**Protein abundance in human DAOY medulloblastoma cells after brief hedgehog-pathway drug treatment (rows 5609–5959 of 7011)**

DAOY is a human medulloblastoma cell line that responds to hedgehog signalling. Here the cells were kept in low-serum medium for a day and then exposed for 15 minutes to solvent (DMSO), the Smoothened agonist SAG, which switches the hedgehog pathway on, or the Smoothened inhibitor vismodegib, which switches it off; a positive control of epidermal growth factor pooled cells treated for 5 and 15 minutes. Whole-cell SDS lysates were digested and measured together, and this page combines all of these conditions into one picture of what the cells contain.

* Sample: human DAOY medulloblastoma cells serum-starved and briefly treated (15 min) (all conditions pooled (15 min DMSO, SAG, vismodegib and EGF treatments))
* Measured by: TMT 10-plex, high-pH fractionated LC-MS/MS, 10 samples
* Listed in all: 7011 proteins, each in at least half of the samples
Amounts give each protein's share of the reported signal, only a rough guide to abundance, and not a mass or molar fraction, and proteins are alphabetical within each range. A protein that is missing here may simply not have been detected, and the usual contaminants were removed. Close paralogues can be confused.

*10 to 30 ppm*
* 4-aminobutyrate aminotransferase, mitochondrial (ABAT)
* Angiotensin-converting enzyme (ACE)
* Double-stranded RNA-specific editase 1 (ADARB1)
* Adenylosuccinate synthetase isozyme 1 (ADSS1)
* AFG1-like ATPase (AFG1L)
* Aftiphilin (AFTPH)
* Angiogenic factor with G patch and FHA domains 1 (AGGF1)
* A-kinase anchor protein 5 (AKAP5)
* RAC-gamma serine/threonine-protein kinase (AKT3)
* Dolichyl-phosphate beta-glucosyltransferase (ALG5)
* Alsin (ALS2)
* N-acetylglucosamine-6-phosphate deacetylase (AMDHD2)
* AMMECR1-like protein (AMMECR1L)
* Protein angel homolog 2 (ANGEL2)
* Ankyrin repeat domain-containing protein 54 (ANKRD54)
* Anthrax toxin receptor 1 (ANTXR1)
* Apoptotic protease-activating factor 1 (APAF1)
* DNA dC->dU-editing enzyme APOBEC-3B (APOBEC3B)
* ADP-ribosylation factor 6 (ARF6)
* AT-rich interactive domain-containing protein 4A (ARID4A)
* ADP-ribosylation factor-like protein 8A (ARL8A)
* Arf-GAP with SH3 domain, ANK repeat and PH domain-containing protein 1 (ASAP1)
* Cysteine protease ATG4B (ATG4B)
* Atrophin-1 (ATN1)
* Probable phospholipid-transporting ATPase IIB (ATP9B)
* Serine/threonine-protein kinase ATR (ATR)
* Ataxin-1-like (ATXN1L)
* Tyrosine-protein kinase receptor UFO (AXL)
* B-cell CLL/lymphoma 7 protein family member C (BCL7C)
* Breakpoint cluster region protein (BCR)
* BET1-like protein (BET1L)
* Protein bicaudal C homolog 1 (BICC1)
* Bridge-like lipid transfer protein family member 3B (BLTP3B)
* Fanconi anemia group J protein (BRIP1)
* Mitotic checkpoint serine/threonine-protein kinase BUB1 (BUB1)
* UPF0696 protein C11orf68 (C11orf68)
* Uncharacterized protein C14orf119 (C14orf119)
* Uncharacterized protein C1orf21 (C1orf21)
* UPF0461 protein C5orf24 (C5orf24)
* Caspase activity and apoptosis inhibitor 1 (CAAP1)
* CDK5 and ABL1 enzyme substrate 1 (CABLES1)
* Calcium/calmodulin-dependent protein kinase type 1 (CAMK1)
* Calcium/calmodulin-dependent protein kinase kinase 1 (CAMKK1)
* Calcium/calmodulin-dependent protein kinase kinase 2 (CAMKK2)
* Calmodulin-lysine N-methyltransferase (CAMKMT)
* Calmodulin-regulated spectrin-associated protein 3 (CAMSAP3)
* Caspase recruitment domain-containing protein 19 (CARD19)
* Caskin-2 (CASKIN2)
* Zinc finger protein castor homolog 1 (CASZ1)
* Coiled-coil domain-containing protein 85C (CCDC85C)
* Cyclin-A2 (CCNA2)
* Cdc42 effector protein 5 (CDC42EP5)
* Cyclin-dependent kinase 18 (CDK18)
* CDKN2AIP N-terminal-like protein (CDKN2AIPNL)
* Cell surface hyaluronidase CEMIP2 (CEMIP2)
* Cell cycle exit and neuronal differentiation protein 1 (CEND1)
* Centromere protein U (CENPU)
* Centrosomal protein of 170 kDa protein B (CEP170B)
* Muscarinic acetylcholine receptor M3 (CHRM3)
* Corepressor interacting with RBPJ 1 (CIR1)
* Cytoskeleton-associated protein 2-like (CKAP2L)
* Dual specificity protein kinase CLK3 (CLK3)
* Bis(monoacylglycero)phosphate synthase CLN5 (CLN5)
* Citramalyl-CoA lyase, mitochondrial (CLYBL)
* Cap-specific mRNA (nucleoside-2'-O-)-methyltransferase 2 (CMTR2)
* CCR4-NOT transcription complex subunit 4 (CNOT4)
* Collagen alpha-1(XII) chain (COL12A1)
* CREB-binding protein (CREBBP)
* Chondroitin sulfate proteoglycan 4 (CSPG4)
* Catenin delta-2 (CTNND2)
* Pre-mRNA-splicing factor CWC25 homolog (CWC25)
* CXXC-type zinc finger protein 5 (CXXC5)
* Cytochrome P450 1B1 (CYP1B1)
* Cytochrome P450 20A1 (CYP20A1)
* DCN1-like protein 3 (DCUN1D3)
* Triacylglycerol hydrolase DDHD2 (DDHD2)
* ATP-dependent RNA helicase DDX19B (DDX19B)
* DENN domain-containing protein 1A (DENND1A)
* C-myc promoter-binding protein (DENND4A)
* Probable ATP-dependent RNA helicase DHX34 (DHX34)
* Disco-interacting protein 2 homolog A (DIP2A)
* Disks large homolog 5 (DLG5)
* Doublesex- and mab-3-related transcription factor A2 (DMRTA2)
* Dipeptidyl peptidase 8 (DPP8)
* Protein C-mannosyl-transferase DPY19L1 (DPY19L1)
* Dermatan-sulfate epimerase (DSE)
* tRNA-uridine aminocarboxypropyltransferase 2 (DTWD2)
* Transcription factor E4F1 (E4F1)
* EEF1A lysine methyltransferase 1 (EEF1AKMT1)
* eIF-2-alpha kinase GCN2 (EIF2AK4)
* Endonuclease domain-containing 1 protein (ENDOD1)
* Bifunctional epoxide hydrolase 2 (EPHX2)
* DNA repair endonuclease XPF (ERCC4)
* Protein phosphatase EYA3 (EYA3)
* Oxaloacetate tautomerase FAHD2A, mitochondrial (FAHD2A)
* Constitutive coactivator of PPAR-gamma-like protein 2 (FAM120C)
* Protein FAM8A1 (FAM8A1)
* Fanconi anemia group G protein (FANCG)
* Fatty acyl-CoA reductase 1 (FAR1)
* FERM, ARHGEF and pleckstrin domain-containing protein 2 (FARP2)
* Protocadherin Fat 3 (FAT3)
* F-box only protein 22 (FBXO22)
* F-box only protein 5 (FBXO5)
* F-box/WD repeat-containing protein 2 (FBXW2)
* Ferry endosomal RAB5 effector complex subunit 3 (FERRY3)
* Ribitol 5-phosphate transferase FKRP (FKRP)
* Forkhead box protein P4 (FOXP4)
* GDP-fucose protein O-fucosyltransferase 4 (FUT11)
* Fizzy-related protein homolog (FZR1)
* Polypeptide N-acetylgalactosaminyltransferase 12 (GALNT12)
* Granule associated Rac and RHOG effector protein 1 (GARRE1)
* Growth/differentiation factor 15 (GDF15)
* ADP-ribosylation factor-binding protein GGA2 (GGA2)
* Guanine nucleotide-binding protein subunit alpha-12 (GNA12)
* Glucosamine-6-phosphate deaminase 2 (GNPDA2)
* GON-4-like protein (GON4L)
* Protein Aster-A (GRAMD1A)
* Genetic suppressor element 1 (GSE1)
* GTP-binding protein 8 (GTPBP8)
* G2 and S phase-expressed protein 1 (GTSE1)
* Guanylate cyclase soluble subunit beta-1 (GUCY1B1)
* Host cell factor 2 (HCFC2)
* Histone deacetylase 4 (HDAC4)
* Headcase protein homolog (HECA)
* Probable E3 ubiquitin-protein ligase HERC1 (HERC1)
* Protein Hikeshi (HIKESHI)
* Heme oxygenase 1 (HMOX1)
* Histamine N-methyltransferase (HNMT)
* Homeobox and leucine zipper protein Homez (HOMEZ)
* Putative heat shock protein HSP 90-alpha A4 (HSP90AA4P)
* Basement membrane-specific heparan sulfate proteoglycan core protein (HSPG2)
* Interferon-induced protein with tetratricopeptide repeats 2 (IFIT2)
* Intraflagellar transport protein 22 homolog (IFT22)
* Intraflagellar transport protein 88 homolog (IFT88)
* Immunoglobulin superfamily member 3 (IGSF3)
* Phosphatidylinositide phosphatase SAC2 (INPP5F)
* Integrator complex subunit 6-like (INTS6L)
* Insulin gene enhancer protein ISL-2 (ISL2)
* Inositol-tetrakisphosphate 1-kinase (ITPK1)
* KAT8 regulatory NSL complex subunit 1 (KANSL1)
* KAT8 regulatory NSL complex subunit 3 (KANSL3)
* Histone acetyltransferase KAT6A (KAT6A)
* Kelch repeat and BTB domain-containing protein 4 (KBTBD4)
* Lysine-specific demethylase 2B (KDM2B)
* Lysine-specific demethylase 4A (KDM4A)
* Lysine-specific demethylase 5A (KDM5A)
* Uncharacterized protein KIAA0930 (KIAA0930)
* Kinesin-like protein KIF1A (KIF1A)
* Plastin-2 (LCP1)
* Lipid droplet-associated hydrolase (LDAH)
* LIM domain-containing protein 1 (LIMD1)
* LIM domain kinase 1 (LIMK1)
* Lysosomal acid lipase/cholesteryl ester hydrolase (LIPA)
* Lon protease homolog 2, peroxisomal (LONP2)
* Leucine-rich repeat-containing protein 20 (LRRC20)
* Leucine-rich repeat-containing protein 42 (LRRC42)
* Latent-transforming growth factor beta-binding protein 1 (LTBP1)
* LYR motif-containing protein 1 (LYRM1)
* Melanoma-associated antigen C2 (MAGEC2)
* Melanoma-associated antigen D4 (MAGED4)
* Alpha-mannosidase 2x (MAN2A2)
* Microtubule-associated protein 2 (MAP2)
* MAP7 domain-containing protein 2 (MAP7D2)
* Methionine--tRNA ligase, mitochondrial (MARS2)
* Methyl-CpG-binding domain protein 1 (MBD1)
* MAP3K12-binding inhibitory protein 1 (MBIP)
* Colorectal mutant cancer protein (MCC)
* MTOR-associated protein MEAK7 (MEAK7)
* Mediator of RNA polymerase II transcription subunit 13-like (MED13L)
* Mediator of RNA polymerase II transcription subunit 19 (MED19)
* Hepatocyte growth factor receptor (MET)
* RNA-binding protein MEX3D (MEX3D)
* Microsomal glutathione S-transferase 2 (MGST2)
* MICAL-like protein 2 (MICALL2)
* E3 ubiquitin-protein ligase Midline-1 (MID1)
* Mesoderm induction early response protein 1 (MIER1)
* Ubiquitin carboxyl-terminal hydrolase MINDY-3 (MINDY3)
* Methylmalonic aciduria type A protein, mitochondrial (MMAA)
* Vacuolar fusion protein MON1 homolog B (MON1B)
* Large ribosomal subunit protein mL63 (MRPL57)
* Myocardin-related transcription factor A (MRTFA)
* Myb/SANT-like DNA-binding domain-containing protein 2 (MSANTD2)
* Methenyltetrahydrofolate synthase domain-containing protein (MTHFSD)
* Phosphatidylinositol-3,5-bisphosphate 3-phosphatase MTMR14 (MTMR14)
* Myotubularin-related protein 9 (MTMR9)
* N-alpha-acetyltransferase 30 (NAA30)
* NADPH-dependent diflavin oxidoreductase 1 (NDOR1)
* NADH dehydrogenase [ubiquinone] 1 alpha subcomplex subunit 1 (NDUFA1)
* Neogenin (NEO1)
* Non-homologous end-joining factor 1 (NHEJ1)
* Na(+)/H(+) exchange regulatory cofactor NHE-RF2 (NHERF2)
* NHS-like protein 1 (NHSL1)
* NF-kappa-B-activating protein (NKAP)
* Normal mucosa of esophagus-specific gene 1 protein (NMES1)
* Nucleolar protein 12 (NOL12)
* RNA-binding protein Nova-1 (NOVA1)
* Oxysterols receptor LXR-beta (NR1H2)
* tRNA (cytosine(72)-C(5))-methyltransferase NSUN6 (NSUN6)
* 5'(3')-deoxyribonucleotidase, cytosolic type (NT5C)
* Bis(5'-nucleosyl)-tetraphosphatase [asymmetrical] (NUDT2)
* 2-oxoglutarate and iron-dependent oxygenase domain-containing protein 3 (OGFOD3)
* Noelin (OLFM1)
* Metalloendopeptidase OMA1, mitochondrial (OMA1)
* Calcium release-activated calcium channel protein 1 (ORAI1)
* Origin recognition complex subunit 1 (ORC1)
* Protein OSCP1 (OSCP1)
* 3-oxoacyl-[acyl-carrier-protein] synthase, mitochondrial (OXSM)
* PPP2R1A-PPP2R2A-interacting phosphatase regulator 1 (PABIR1)
* Poly(A) polymerase gamma (PAPOLG)
* Protein-L-isoaspartate O-methyltransferase domain-containing protein 1 (PCMTD1)
* Retrotransposon-derived protein PEG10 (PEG10)
* Peroxisomal ATPase PEX1 (PEX1)
* PHD finger protein 12 (PHF12)
* Phosphorylase b kinase regulatory subunit alpha, skeletal muscle isoform (PHKA1)
* Phosphorylase b kinase gamma catalytic chain, liver/testis isoform (PHKG2)
* Progesterone-induced-blocking factor 1 (PIBF1)
* GPI-anchor transamidase component PIGU (PIGU)
* Phosphatidylinositol 4,5-bisphosphate 3-kinase catalytic subunit alpha isoform (PIK3CA)
* Type 2 phosphatidylinositol 4,5-bisphosphate 4-phosphatase (PIP4P2)
* Putative PIP5K1A and PSMD4-like protein (PIPSL)
* Urokinase plasminogen activator surface receptor (PLAUR)
* 1-phosphatidylinositol 4,5-bisphosphate phosphodiesterase gamma-2 (PLCG2)
* Pleckstrin homology domain-containing family A member 1 (PLEKHA1)
* Pleiotropic regulator 1 (PLRG1)
* DNA-directed RNA polymerases I, II, and III subunit RPABC4 (POLR2K)
* DNA-directed RNA polymerase II subunit GRINL1A (POLR2M)
* DNA-directed RNA polymerase III subunit RPC6 (POLR3F)
* Protein phosphatase 1 regulatory subunit 14C (PPP1R14C)
* Serine/threonine-protein phosphatase 2A catalytic subunit beta isoform (PPP2CB)
* Serine/threonine-protein phosphatase 6 regulatory subunit 2 (PPP6R2)
* PR domain zinc finger protein 10 (PRDM10)
* cAMP-dependent protein kinase type I-beta regulatory subunit (PRKAR1B)
* cGMP-dependent protein kinase 1 (PRKG1)
* Phosphoribosyl pyrophosphate synthase-associated protein 1 (PRPSAP1)
* Prostaglandin E synthase (PTGES)
* Phosphatidylglycerophosphatase and protein-tyrosine phosphatase 1 (PTPMT1)
* Tyrosine-protein phosphatase non-receptor type 3 (PTPN3)
* Pseudouridylate synthase PUS7L (PUS7L)
* Pyrroline-5-carboxylate reductase 3 (PYCR3)
* Rab11 family-interacting protein 5 (RAB11FIP5)
* Ras-related protein Rab-33B (RAB33B)
* Ras-related protein Rab-4B (RAB4B)
* Ribonucleoprotein PTB-binding 2 (RAVER2)
* Probable RNA-binding protein 23 (RBM23)
* Rabenosyn-5 (RBSN)
* Riboflavin kinase (RFK)
* Regulator of G-protein signaling 3 (RGS3)
* Rho-related GTP-binding protein RhoC (RHOC)
* E3 ubiquitin-protein ligase RNF169 (RNF169)
* E3 ubiquitin-protein ligase NRDP1 (RNF41)
* Inactive tyrosine-protein kinase transmembrane receptor ROR1 (ROR1)
* Ribonuclease P protein subunit p25-like protein (RPP25L)
* Ribosomal protein S6 kinase alpha-5 (RPS6KA5)
* GTP-binding protein RAD (RRAD)
* Ras-responsive element-binding protein 1 (RREB1)
* Runt-related transcription factor 3 (RUNX3)
* Retinoic acid receptor RXR-alpha (RXRA)
* Suppressor APC domain-containing protein 2 (SAPCD2)
* Spindle assembly abnormal protein 6 homolog (SASS6)
* Thialysine N-epsilon-acetyltransferase (SAT2)
* Myotubularin-related protein 5 (SBF1)
* Protein SCO2 homolog, mitochondrial (SCO2)
* Syndecan-2 (SDC2)
* Selenocysteine insertion sequence-binding protein 2 (SECISBP2)
* Selenoprotein S (SELENOS)
* SEC14 domain and spectrin repeat-containing protein 1 (SESTD1)
* 14-3-3 protein sigma (SFN)
* SH2 domain-containing adapter protein B (SHB)
* Leucine-rich repeat protein SHOC-2 (SHOC2)
* Suppressor of IKBKE 1 (SIKE1)
* Paired amphipathic helix protein Sin3b (SIN3B)
* Spindle and kinetochore-associated protein 2 (SKA2)
* Solute carrier family 12 member 7 (SLC12A7)
* Sulfate transporter (SLC26A2)
* Sodium bicarbonate cotransporter 3 (SLC4A7)
* SWI/SNF-related matrix-associated actin-dependent regulator of chromatin subfamily A-like protein 1 (SMARCAL1)
* SWI/SNF-related matrix-associated actin-dependent regulator of chromatin subfamily D member 3 (SMARCD3)
* Guanine nucleotide exchange protein SMCR8 (SMCR8)
* Nonsense-mediated mRNA decay factor SMG9 (SMG9)
* Small integral membrane protein 13 (SMIM13)
* Small integral membrane protein 20 (SMIM20)
* Smoothelin (SMTN)
* E3 ubiquitin-protein ligase SMURF2 (SMURF2)
* Beta-synuclein (SNCB)
* Sorting nexin-29 (SNX29)
* Sorting nexin-33 (SNX33)
* Ankyrin repeat domain-containing protein SOWAHC (SOWAHC)
* Transcription factor Sp4 (SP4)
* Serine/threonine-protein kinase 25 (STK25)
* Serine/threonine-protein kinase 33 (STK33)
* Serine/threonine-protein kinase 38-like (STK38L)
* Syntaxin-10 (STX10)
* Synaptonemal complex central element protein 1 (SYCE1)
* Syncoilin (SYNC)
* Transcription initiation factor TFIID subunit 2 (TAF2)
* TBC1 domain family member 10A (TBC1D10A)
* TBC1 domain family member 22A (TBC1D22A)
* T-box transcription factor TBX5 (TBX5)
* Transcription factor 12 (TCF12)
* AP-4 complex accessory subunit Tepsin (TEPSIN)
* Testin (TES)
* Peroxynitrite isomerase THAP4 (THAP4)
* Transducin-like enhancer protein 1 (TLE1)
* Serine/threonine-protein kinase tousled-like 1 (TLK1)
* Transmembrane emp24 domain-containing protein 5 (TMED5)
* Transmembrane protein 223 (TMEM223)
* Sigma intracellular receptor 2 (TMEM97)
* TNFAIP3-interacting protein 1 (TNIP1)
* Trinucleotide repeat-containing gene 18 protein (TNRC18)
* Trafficking protein particle complex subunit 14 (TRAPPC14)
* E3 ubiquitin-protein ligase TRIM11 (TRIM11)
* Zinc finger protein RFP (TRIM27)
* Tripartite motif-containing protein 44 (TRIM44)
* Trophinin (TRO)
* Short transient receptor potential channel 4-associated protein (TRPC4AP)
* TSC22 domain family protein 2 (TSC22D2)
* Testis-specific Y-encoded-like protein 1 (TSPYL1)
* 18S rRNA aminocarboxypropyltransferase (TSR3)
* Tetratricopeptide repeat protein 9A (TTC9)
* Tumor suppressor candidate 2 (TUSC2)
* Thioredoxin-like protein 4A (TXNL4A)
* Ubiquitin-conjugating enzyme E2 J1 (UBE2J1)
* E3 ubiquitin-protein ligase E3D (UBE3D)
* Ubiquitin domain-containing protein 2 (UBTD2)
* UBX domain-containing protein 2A (UBXN2A)
* Ubiquinol-cytochrome c reductase complex assembly factor 4 (UQCC4)
* Upstream stimulatory factor 2 (USF2)
* Ubiquitin carboxyl-terminal hydrolase 33 (USP33)
* Vesicle-associated membrane protein 4 (VAMP4)
* Vezatin (VEZT)
* Very low-density lipoprotein receptor (VLDLR)
* Vacuolar ATPase assembly protein VMA12 (VMA12)
* Vacuolar protein sorting-associated protein 26C (VPS26C)
* WD repeat-containing protein 35 (WDR35)
* WD repeat domain phosphoinositide-interacting protein 4 (WDR45)
* WD and tetratricopeptide repeats protein 1 (WDTC1)
* WW domain-containing oxidoreductase (WWOX)
* XIAP-associated factor 1 (XAF1)
* Zinc finger and BTB domain-containing protein 4 (ZBTB4)
* Palmitoyltransferase ZDHHC6 (ZDHHC6)
* Protein zer-1 homolog (ZER1)
* Zinc finger protein 37 homolog (ZFP37)
* Zinc fingers and homeoboxes protein 3 (ZHX3)
* Zinc finger protein 280D (ZNF280D)
* Zinc finger protein 536 (ZNF536)
* Zinc finger protein 592 (ZNF592)
* Zinc finger protein 608 (ZNF608)
* Zinc finger protein 768 (ZNF768)
* Zinc finger HIT domain-containing protein 2 (ZNHIT2)
* Zinc finger HIT domain-containing protein 3 (ZNHIT3)
* Protein zyg-11 homolog B (ZYG11B)